## Sus scrofa XP_013838560.1 – small nuclear ribonucleoprotein Sm D3 isoform X1

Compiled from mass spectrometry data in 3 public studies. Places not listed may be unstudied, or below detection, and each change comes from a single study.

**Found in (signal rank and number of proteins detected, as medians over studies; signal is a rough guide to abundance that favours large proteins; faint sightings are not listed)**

- muscle satellite cells: no. 320 of 2700 (1 study)
- skeletal muscle (thigh): no. 850 of 1700 (1 study)
- heart: no. 860 of 1700 (1 study)
- skeletal muscle (upper arm): no. 900 of 1600 (1 study)
- skeletal muscle: no. 1000 of 1800 (2 studies, 980 to 1000)